## Rattus norvegicus Vps33a – Vacuolar protein sorting-associated protein 33A [Q63615]

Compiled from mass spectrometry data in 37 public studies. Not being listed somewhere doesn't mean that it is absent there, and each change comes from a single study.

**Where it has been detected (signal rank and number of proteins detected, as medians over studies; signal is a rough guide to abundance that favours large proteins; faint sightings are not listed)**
- frontal cortex — rank 1400 of 5800 (2 studies)
- NR8383 cells — rank 1800 of 6000 (1 study)
- INS-1E cells — rank 2400 of 10000 (1 study)
- lateral septum — rank 1400 of 3800 (1 study)
- PC12 cells — rank 1100 of 1900 (1 study)
- hippocampus — rank 2300 of 8000 (3 studies, 2000 to 3300)
- spinal cord — rank 2100 of 6200 (3 studies, 1700 to 4200)
- neurointermediate lobe of pituitary — rank 2300 of 7400 (2 studies, 1700 to 2900)
- kidney tubules — rank 2100 of 5900 (1 study)
- INS-1 832/13 cells — rank 1600 of 3200 (1 study)
- cultured neuronal cells — rank 2300 of 6300 (1 study)
- brain — rank 2300 of 6100 (2 studies, 2100 to 2600)
- medial prefrontal cortex — rank 2100 of 4500 (1 study)
- nucleus accumbens — rank 2500 of 5900 (2 studies, 1800 to 3200)
- oligodendrocyte precursor cells — rank 2000 of 3400 (1 study)
- heart — rank 2700 of 6500 (2 studies, 2200 to 3200)
- kidney — rank 2900 of 7300 (3 studies, 2600 to 3000)
- liver — rank 2600 of 5300 (2 studies, 2100 to 3000)
- R28 cells — rank 2400 of 4200 (1 study)
- glomerulus — rank 2900 of 6200 (1 study)
- cortical neurons — rank 2600 of 4700 (1 study)
- testis — rank 3300 of 5600 (1 study)
- bone marrow mesenchymal stromal cells — rank 3800 of 7300 (1 study)
- lung — rank 3800 of 7600 (2 studies, 3200 to 4500)
- medial amygdala — rank 3100 of 4500 (1 study)
- left ventricle — rank 3500 of 5400 (1 study)
- cerebellar white matter — rank 3400 of 4900 (1 study)
- cerebellum molecular layer — rank 3500 of 5100 (1 study)
- heart primordium — rank 4700 of 7200 (1 study)
- primitive heart tube — rank 4900 of 7100 (1 study)

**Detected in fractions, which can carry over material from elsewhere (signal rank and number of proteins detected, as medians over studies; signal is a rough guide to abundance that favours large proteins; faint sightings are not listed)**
- INS-1E cells, membranes — rank 1200 of 9300 (1 study)
- brain, synaptic vesicles — rank 790 of 3200 (1 study)
- frontal cortex, synaptosomes — rank 1500 of 6700 (1 study)
- INS-1E cells, nucleus — rank 2700 of 9300 (1 study)

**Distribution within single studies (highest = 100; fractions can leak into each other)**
- fractions of INS-1E cells: membranes 100, whole 44, nucleus 35, cytoplasm 24

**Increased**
- 3 days of differentiation vs undifferentiated myoblasts — membrane-enriched fraction of rat L6 myoblast cell line differentiated into myotubes — 1.4-fold (n=3)
- 7-day myotubes vs undifferentiated myoblasts — membrane-enriched fraction of rat L6 myoblast cell line differentiated into myotubes — 1.9-fold (n=3)

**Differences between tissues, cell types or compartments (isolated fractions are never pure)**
- synaptic vesicle fraction vs synaptosome fraction — Rattus norvegicus brain — 3-fold higher (n=3)
- cytoplasm vs total lysate — Rattus norvegicus INS-1E cells — 2.3-fold lower (n=3)
- membrane fraction vs total lysate — Rattus norvegicus INS-1E cells — 1.9-fold higher (n=3)